## Mus musculus TBC1 domain family member 5 (Tbc1d5) [Q80XQ2]

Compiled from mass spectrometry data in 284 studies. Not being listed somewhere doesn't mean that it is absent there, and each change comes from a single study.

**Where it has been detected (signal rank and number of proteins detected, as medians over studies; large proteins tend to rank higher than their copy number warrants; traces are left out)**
- B cells | #1300 of 6000 (3 studies, 980 to 2200)
- mast cells | #1400 of 6600 (1 study)
- fibroblasts | #2100 of 7900 (1 study)
- bone marrow monocytes | #1500 of 4100 (1 study)
- BMA3.1A7 cells | #1800 of 5500 (1 study)
- ML-1 cells | #2000 of 7000 (1 study)
- BV-2 cells | #2100 of 7100 (2 studies, 990 to 3100)
- intestinal crypts | #1600 of 4100 (1 study)
- liver sinusoidal endothelial cells | #2000 of 6500 (1 study)
- bone marrow-derived macrophages | #2000 of 6300 (6 studies, 1400 to 2700)
- marginal zone B cells | #1800 of 4900 (1 study)
- splenic marginal zone B cells | #1800 of 4900 (1 study)
- spinal cord macrophages | #2400 of 8400 (1 study)
- microglia | #2100 of 6300 (7 studies, 1500 to 4100)
- peritoneal macrophages | #2200 of 6800 (1 study)
- peritoneal exudate cells | #1900 of 4700 (1 study)
- cultured microglia | #2300 of 7000 (1 study)
- round spermatids | #2100 of 6100 (2 studies, 1400 to 2800)
- glomeruli | #2700 of 9700 (1 study)
- activated B cells | #2500 of 7800 (2 studies, 1600 to 3300)
- AML cells | #2100 of 5600 (1 study)
- podocytes | #2400 of 7400 (1 study)
- immortalized bone marrow-derived macrophages | #1800 of 3900 (4 studies, 1300 to 2600)
- blood progenitor cells | #2600 of 8300 (1 study)
- preosteoclasts | #2200 of 5600 (1 study)
- liver endothelial cells | #1900 of 4100 (1 study)
- B16-F10 cells | #2600 of 7400 (1 study)
- peritoneal mast cells | #2100 of 4700 (1 study)
- RAW264.7 cells | #2200 of 5300 (3 studies, 2000 to 3600)
- spleen B cells | #2400 of 5900 (2 studies, 2300 to 2500)
- LLC cells | #2300 of 5500 (1 study)
- macrophages | #2300 of 5500 (2 studies, 1800 to 2900)
- midbrain | #2300 of 5100 (1 study)
- hematopoietic progenitor cells | #2600 of 6600 (1 study)
- C2C12 cells | #2500 of 6100 (2 studies, 2300 to 2700)
- forebrain | #2800 of 7600 (1 study)
- Hoxb8 progenitor cells | #2200 of 4800 (1 study)
- Ba/F3 cells | #2400 of 5300 (2 studies, 2200 to 2600)
- osteoclasts | #1900 of 3400 (1 study)
- anterior presomitic mesoderm | #2900 of 7500 (1 study)
- alveolar macrophages | #2200 of 4000 (1 study)
- J774A.1 cells | #2600 of 5900 (1 study)
- splenic red pulp macrophages | #2700 of 6400 (1 study)
- thalamus | #3300 of 8800 (1 study)
- testis | #2800 of 6600 (6 studies, 1800 to 5900)
- MutuDC cells | #2800 of 6400 (1 study)
- cortical neurons | #3300 of 8600 (1 study)
- spermatogonia | #3000 of 7300 (1 study)
- pelvis | #2800 of 6100 (1 study)
- somites | #3200 of 7500 (1 study)
- spinal cord stem cell cultures | #2600 of 4900 (1 study)
- prefrontal cortex | #2900 of 6300 (2 studies, 2700 to 3100)
- spleen | #3300 of 7800 (8 studies, middle half 2900 to 3900)
- Hoxb8-derived macrophages | #2400 of 4300 (1 study)
- heart left ventricle | #2700 of 5000 (3 studies, 2400 to 3400)
- leukemia stem cells | #2900 of 6100 (2 studies, 2300 to 3500)
- skin fibroblasts | #2800 of 5400 (1 study)
- blood basophils | #2400 of 3700 (1 study)
- NIH-3T3 cells | #2900 of 5700 (5 studies, 2300 to 4000)
- cerebral cortex | #3200 of 6700 (4 studies, 2300 to 4300)
- pancreatic islets | #3600 of 8500 (2 studies, 3500 to 3600)
- spermatocytes | #3300 of 7000 (1 study)
- preMegE bone marrow progenitors | #2600 of 4200 (1 study)
- preCFU-E bone marrow progenitors | #2600 of 4400 (1 study)
- bone marrow inflammatory monocytes | #3200 of 6700 (1 study)
- immortalized macrophages | #2800 of 4900 (1 study)
- lineage-negative bone marrow cells | #2500 of 4000 (1 study)
- LM3 cells | #3000 of 5800 (1 study)
- naive CD4+ T cells | #2700 of 4500 (1 study)
- E0771 cells | #3200 of 6000 (1 study)
- tenocytes | #3300 of 6200 (1 study)
- heart | #3100 of 5500 (9 studies, middle half 2300 to 3700)
- Hoxb8-derived neutrophils | #2600 of 3900 (1 study)
- inhibitory forebrain neurons | #2600 of 3800 (1 study)
- hepatoma cells | #3900 of 8600 (1 study)
- brain | #3500 of 6700 (19 studies, middle half 2900 to 3800)
- corpus callosum | #3100 of 5100 (2 studies, 2800 to 3300)
- sciatic nerve | #3600 of 7000 (3 studies, 2500 to 3900)
- natural killer cells | #3000 of 4600 (1 study)
- posterior presomitic mesoderm | #3700 of 7400 (1 study)
- nucleus pulposus | #2900 of 4300 (1 study)
- kidney | #3700 of 7000 (8 studies, middle half 3400 to 4200)
- calvaria | #3000 of 4600 (1 study)
- forearm bone | #3600 of 6400 (1 study)
- colon (Mus musculus with Citrobacter rodentium) | #3100 of 4700 (1 study)
- colon | #4200 of 8800 (3 studies, 4000 to 5400)
- hippocampus | #3500 of 6000 (15 studies, middle half 3000 to 3800)
- embryo head | #3900 of 7400 (1 study)
- MEF cells | #3200 of 5100 (1 study)
- bone marrow neutrophils | #3000 of 4200 (1 study)
- lung adenocarcinoma cells | #3400 of 5500 (1 study)
- nucleus accumbens | #3300 of 5400 (1 study)
- IMG microglial cells | #4000 of 7700 (2 studies, 3500 to 4500)
- muscle stem cells | #3800 of 6900 (1 study)
- colon epithelial cells | #3600 of 6200 (2 studies, 3200 to 4000)
- CD8+ T cells | #3800 of 7000 (6 studies, 2900 to 4600)
- visceral adipose tissue | #3700 of 6400 (2 studies, 2800 to 4600)
- T cells | #3800 of 6800 (2 studies, 3000 to 4600)
- striatum | #3700 of 6500 (5 studies, 2400 to 4200)
- intestine | #4100 of 7800 (2 studies, 3500 to 4700)
- liver | #3800 of 6400 (30 studies, middle half 3200 to 4200)
- MIN6 cells | #4300 of 8300 (1 study)
- dorsal root ganglion | #4400 of 8800 (2 studies, 3800 to 5000)
- glomerulus | #3800 of 6300 (3 studies, 3700 to 4900)
- hypothalamus | #4000 of 7100 (3 studies, 3600 to 5000)
- hepatocytes | #4000 of 7100 (2 studies)
- astrocytes | #3900 of 6800 (2 studies, 3500 to 4400)
- left ventricle | #3300 of 4900 (3 studies, 2800 to 3500)
- subcutaneous adipose tissue | #4400 of 8700 (1 study)
- embryonic fibroblasts | #4000 of 6900 (11 studies, middle half 3600 to 4100)
- head | #3600 of 5800 (1 study)
- bone marrow | #4200 of 7600 (2 studies, 4000 to 4400)
- lung | #4000 of 7000 (9 studies, middle half 3100 to 4200)
- brown adipose tissue | #3700 of 6000 (3 studies, 3100 to 4600)
- lymph node T cells | #4000 of 7000 (1 study)
- cerebellum | #3900 of 6600 (3 studies, 3700 to 4400)
- kidney tubules | #3800 of 6100 (2 studies, 3000 to 4500)
- Neuro-2a cells | #4200 of 7200 (2 studies, 3400 to 4900)
- pancreatic cancer cells | #4200 of 7100 (1 study)
- blood myeloid cells | #3800 of 6000 (1 study)
- gonadal white adipocytes | #4300 of 7600 (1 study)
- primary myoblasts | #3800 of 6000 (1 study)
- ovary | #4100 of 6900 (2 studies, 3600 to 4600)
- gonadal adipose tissue | #4000 of 6400 (1 study)
- kidney glomerulus | #4700 of 8800 (1 study)
- N9 microglia | #4000 of 6300 (1 study)
- epididymal white adipose tissue | #4200 of 6700 (2 studies)
- B16 cells | #3800 of 5600 (1 study)
- subcutaneous white adipose tissue | #4000 of 6100 (3 studies, 2900 to 4200)
- mIMCD3 cells | #3800 of 5500 (1 study)
- cytotoxic T cells | #4200 of 6700 (2 studies, 4000 to 4400)
- skeletal muscle | #4500 of 7500 (2 studies, 4400 to 4600)
- primary neurons | #5000 of 9200 (1 study)
- Th2 cells | #4400 of 7200 (2 studies, 4200 to 4700)
- cortex | #4300 of 6700 (1 study)
- CD4+ T cells | #4500 of 7200 (4 studies, 3500 to 4600)
- retina | #4600 of 7500 (2 studies)
- mini-oocytes | #4100 of 6000 (1 study)
- hippocampal neurons | #4600 of 7300 (2 studies, 4500 to 4700)
- brain endothelial cells | #4600 of 7200 (1 study)
- femur | #4300 of 6200 (1 study)
- adipose tissue | #4400 of 6500 (1 study)
- thymus | #4800 of 7900 (2 studies, 4800 to 4900)
- large intestine | #4700 of 7300 (1 study)
- pancreas | #5000 of 7900 (1 study)
- stomach | #5000 of 7700 (3 studies, 4800 to 5200)
- Hepa 1-6 cells | #5100 of 7800 (1 study)
- thoracic aorta | #5300 of 7900 (1 study)

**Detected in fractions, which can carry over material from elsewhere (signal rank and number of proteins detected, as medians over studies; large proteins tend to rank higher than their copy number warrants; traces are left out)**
- RAW264.7 cells, phagosomes | #810 of 2800 (1 study)
- heart left ventricle, soluble fraction | #1600 of 5500 (1 study)
- bone marrow, cytoplasm | #2000 of 7300 (1 study)

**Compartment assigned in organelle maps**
- cytoplasm | liver

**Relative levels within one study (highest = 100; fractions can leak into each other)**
- sciatic nerve 100, dorsal spinal cord 59, dorsal root ganglion 32, paw skin 19
- fractions of neural stem cells: whole 100, cytosol 65, nucleus 43

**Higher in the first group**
- LPS (24 h) vs untreated, wild type — bone marrow-derived macrophages from mice — 7.1x (n=3)
- LPS (48 h) vs untreated, wild type — bone marrow-derived macrophages from mice — 4.9x (n=3)
- 72 h of epiblast-like cell induction vs untreated — mouse embryonic stem cells (E14TG2a) differentiated towards epiblast-like cells — 3.4x (n=4)
- 96 h vs 0 h — mouse embryonic stem cell-derived gastruloids — 1.9x (n=3)
- 72 h vs 0 h — mouse embryonic stem cell-derived gastruloids — 1.9x (n=3)
- 120 h vs 0 h — mouse embryonic stem cell-derived gastruloids — 1.8x (n=3)
- advanced NASH (fibrotic) vs normal — liver of mice — 1.7x (n=8)
- hepatocyte-specific Atg7 knockout vs control — cytoplasmic fraction of livers from 3-month-old C57BL/6 mice — 2.3x
- C26 tumour-bearing cachexia vs PBS control, both vehicle-treated — liver of adult male CD2F1 mice — 1.7x (n=4)
- tirapazamine-resistant subline (kept in 5 µM tirapazamine) vs parental line — mouse MH22a hepatoma cells — 1.3x (n=3)
- 24 h 2D culture of primary hepatocytes vs whole liver — primary hepatocytes isolated from liver of adult male C57BL/6NTac mice and 2D-cultured vs liver of adult male C57BL/6NTac mice — 4.9x (n=8)
- Ube2h conditional knockout (Vav1-Cre) vs wild type — sorted blood reticulocytes of mice — 1.6x (n=3)
- Maea conditional knockout (Vav1-Cre) vs wild type — sorted blood reticulocytes of mice — 1.5x (n=2)

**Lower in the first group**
- anti-IgM + anti-CD40 (40 h) vs naive — B cells purified from lymph nodes of adult C57BL/6 mice — 1.6x (n=3)
- anti-IgM + anti-CD40 + IL-4 (40 h) vs naive — B cells purified from lymph nodes of adult C57BL/6 mice — 1.7x (n=3)
- diet-induced obesity (high-fat diet) vs normal chow control — brown adipose tissue of adult male C57BL/6J mice — 1.6x (n=6)

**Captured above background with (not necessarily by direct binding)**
- astrocyte TurboID pull-down vs tdTomato control pull-down, both LPS-injected — streptavidin pull-downs of biotinylated proteins from cortex of adult mice with astrocyte-specific AAV expression — 5.3x (n=3)
- anti-Menin pull-down vs control IgG pull-down — cerebral cortex of E18.5 mouse embryos — quantified only in Menin IP (n=2)
- KLF5 antibody pull-down vs IgG control — anti-KLF5 and control IgG immunoprecipitations from mouse E14 embryonic stem cells — quantified only in ESC KLF5 (n=3)
- Homer1 intrabody-TurboID vs control TurboID — biotinylated proteins captured from hippocampal CA1 pyramidal neurons of mice — 4x (n=4)
- TMEM192-3xHA anti-HA LysoIP vs untagged background, cells expressing human APOE3 — anti-HA lysosome immunoprecipitates from mouse Neuro-2a neuroblastoma cells — 10x (n=3)
- TMEM192-3xHA anti-HA LysoIP vs untagged background, cells expressing human APOE4 — anti-HA lysosome immunoprecipitates from mouse Neuro-2a neuroblastoma cells — 28x (n=3)
- KLF5 antibody pull-down vs IgG control — anti-KLF5 and control IgG immunoprecipitations from mouse trophoblast stem cells — quantified only in TSC KLF5 (n=3)

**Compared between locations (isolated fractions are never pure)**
- dorsal spinal cord vs dorsal root ganglia — Mus musculus — 1.9x higher (n=6)
- kidney vs brain — Mus musculus — 1.5x lower (n=2)
- liver vs brain — Mus musculus — 1.7x lower (n=2)
- nucleus vs whole cell input — mouse neural stem cells — 2.1x lower (n=4)

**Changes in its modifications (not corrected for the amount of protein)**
- S546 phosphorylation (Q80XQ2): insulin stimulation vs no insulin, both untreated — 3T3-L1 adipocytes differentiated in culture from fibroblasts — 1.7x lower (n=4)
- S546 phosphorylation (Q80XQ2): chronic insulin vs untreated, both insulin-stimulated — mouse 3T3-L1 adipocytes differentiated in culture — 17x lower (n=4)
- S546 phosphorylation (Q80XQ2): dexamethasone vs untreated, both insulin-stimulated — mouse 3T3-L1 adipocytes differentiated in culture — 8.3x higher (n=4)
- S546 phosphorylation (Q80XQ2): antimycin A vs untreated, both insulin-stimulated — mouse 3T3-L1 adipocytes differentiated in culture — 16x higher (n=4)
- S546 phosphorylation (Q80XQ2): dexamethasone vs untreated, both unstimulated — mouse 3T3-L1 adipocytes differentiated in culture — 9.9x higher (n=4)
- S546 phosphorylation (Q80XQ2): antimycin A vs untreated, both unstimulated — mouse 3T3-L1 adipocytes differentiated in culture — 13x higher (n=4)
- S546 phosphorylation (Q80XQ2): JAK2 V617F vs wild-type JAK2, both untreated — mouse Ba/F3 pro-B cells expressing JAK2 — 1.8x lower (n=4)
- S546 phosphorylation (Q80XQ2): EPO vs untreated, wild-type JAK2 — mouse Ba/F3 pro-B cells expressing JAK2 — 1.6x higher (n=4)
- S546 phosphorylation (Q80XQ2): ruxolitinib and EPO vs EPO alone, wild-type JAK2 — mouse Ba/F3 pro-B cells expressing JAK2 — 2.5x lower (n=4)
- S561 phosphorylation (Q80XQ2): MEK inhibitor vs DMSO — mouse Ba/F3 pro-B cells expressing JAK2 V617F — quantified only in MEK inhibitor (n=4)
- S563 phosphorylation (Q80XQ2): insulin (100 nM, 10 min) vs no insulin, in control cells — mouse 3T3-L1 adipocytes differentiated in culture — 32x higher (n=6)
- S563 phosphorylation (Q80XQ2): antimycin A vs untreated, both insulin-stimulated — mouse 3T3-L1 adipocytes differentiated in culture — 2.9x lower (n=4)
- S563 phosphorylation (Q80XQ2): EPO vs untreated, wild-type JAK2 — mouse Ba/F3 pro-B cells expressing JAK2 — 3.3x higher (n=4)
- S563 phosphorylation (Q80XQ2): HBSS starvation (1 h) vs fed DMEM, in ULK1-re-expressing cells — ULK1/ULK2 double knockout mouse embryonic fibroblasts — 3.1x lower (n=5)
- S565 phosphorylation (Q80XQ2): ruxolitinib and EPO vs EPO alone, wild-type JAK2 — mouse Ba/F3 pro-B cells expressing JAK2 — 3.8x lower (n=4)
- S565 and/or S568 phosphorylation (Q80XQ2): chronic insulin vs untreated, both insulin-stimulated — mouse 3T3-L1 adipocytes differentiated in culture — 2x lower (n=4)
- S565 and/or S568 phosphorylation (Q80XQ2): dexamethasone vs untreated, both insulin-stimulated — mouse 3T3-L1 adipocytes differentiated in culture — 4.1x higher (n=4)
- S565 and/or S568 phosphorylation (Q80XQ2): antimycin A vs untreated, both insulin-stimulated — mouse 3T3-L1 adipocytes differentiated in culture — 3.3x higher (n=4)
- S565 and/or S568 phosphorylation (Q80XQ2): chronic insulin vs untreated, both unstimulated — mouse 3T3-L1 adipocytes differentiated in culture — 2.2x lower (n=4); this study has 2 more such comparisons
- S568 phosphorylation (Q80XQ2): ruxolitinib and EPO vs EPO alone, wild-type JAK2 — mouse Ba/F3 pro-B cells expressing JAK2 — 1.8x lower (n=4)
- S578 phosphorylation (Q80XQ2): insulin (100 nM, 10 min) vs no insulin, in control cells — mouse 3T3-L1 adipocytes differentiated in culture — 2x higher (n=6)
- S578 phosphorylation (Q80XQ2): insulin (100 nM, 10 min) vs no insulin, in MPQ-treated cells — mouse 3T3-L1 adipocytes differentiated in culture — 2.3x higher (n=4)
- S578 phosphorylation (Q80XQ2): EPO vs untreated, wild-type JAK2 — mouse Ba/F3 pro-B cells expressing JAK2 — 1.7x higher (n=4)
- S578 phosphorylation (Q80XQ2): ruxolitinib and EPO vs EPO alone, wild-type JAK2 — mouse Ba/F3 pro-B cells expressing JAK2 — 2.5x lower (n=4)
- S578 phosphorylation (Q80XQ2): 4OHT induction of cRAF-ErT2 (2 h) vs non-induced, both with DMSO — Erk1-knockout, Erk2-null mouse embryonic stem cells expressing analogue-sensitive Erk2 Q103A and inducible cRAF-ErT2 — 3.6x higher (n=3)
- S578 phosphorylation (Q80XQ2): 1-NM-PP1 vs DMSO pretreatment, both with 4OHT induction — Erk1-knockout, Erk2-null mouse embryonic stem cells expressing analogue-sensitive Erk2 Q103A and inducible cRAF-ErT2 — 2.7x lower (n=3)
- S582 phosphorylation (Q80XQ2): BCNU and auranofin (2 h) vs untreated, both stimulated with insulin — 3T3-L1 adipocytes differentiated in culture from fibroblasts — 2.5x higher (n=4)
- S582 phosphorylation (Q80XQ2): insulin (100 nM, 10 min) vs no insulin, in control cells — mouse 3T3-L1 adipocytes differentiated in culture — 97x higher (n=6)
- S582 phosphorylation (Q80XQ2): insulin (100 nM, 10 min) vs no insulin, in TNF-treated cells — mouse 3T3-L1 adipocytes differentiated in culture — 54x higher (n=4)
- S582 phosphorylation (Q80XQ2): chronic insulin vs untreated, both insulin-stimulated — mouse 3T3-L1 adipocytes differentiated in culture — 29x lower (n=4)
- S582 phosphorylation (Q80XQ2): MEK inhibitor vs DMSO — mouse Ba/F3 pro-B cells expressing JAK2 V617F — 2.8x lower (n=4)
- S582 phosphorylation (Q80XQ2): pilocarpine-induced status epilepticus vs mock treatment, both 4 h after, diazepam given to both — hippocampus of adult male C57BL/6N mice — 1.3x higher (n=4)
- S582 phosphorylation (Q80XQ2): 32 °C vs 37 °C, both in 350 mOsm/l medium — quiescent primary lung fibroblasts from mice, grown to confluence in culture — 1.5x lower (n=2)
- S588 phosphorylation (Q80XQ2): high KCl (56 mM, 5 min) vs low KCl (5.6 mM, 5 min) — cultured hippocampal neurons from mouse embryos (DIV21) — 1.9x higher (n=4)
- S794 phosphorylation (Q80XQ2): EPO vs untreated, wild-type JAK2 — mouse Ba/F3 pro-B cells expressing JAK2 — 2.2x higher (n=4)
- S796 phosphorylation (Q80XQ2): ruxolitinib and EPO vs EPO alone, wild-type JAK2 — mouse Ba/F3 pro-B cells expressing JAK2 — 2.4x lower (n=4)
- T576 phosphorylation (Q80XQ2): pilocarpine-induced status epilepticus vs mock treatment, both 4 h after, diazepam given to both — hippocampus of adult male C57BL/6N mice — 1.4x higher (n=4)
- T584 phosphorylation (Q80XQ2): 30 min of epiblast-like cell induction vs untreated — mouse embryonic stem cells (E14TG2a) differentiated towards epiblast-like cells — quantified only in 30 min (n=4)
- Y423 phosphotyrosine (Q80XQ2): Fgfr2 lacking exon 18 vs full-length Fgfr2 — mouse NMuMG mammary epithelial cells stably expressing the indicated construct — 1.9x lower (n=3)
- Y431 phosphotyrosine (Q80XQ2): Fgfr2 lacking exon 18 vs full-length Fgfr2 — mouse NMuMG mammary epithelial cells stably expressing the indicated construct — 1.7x lower (n=3)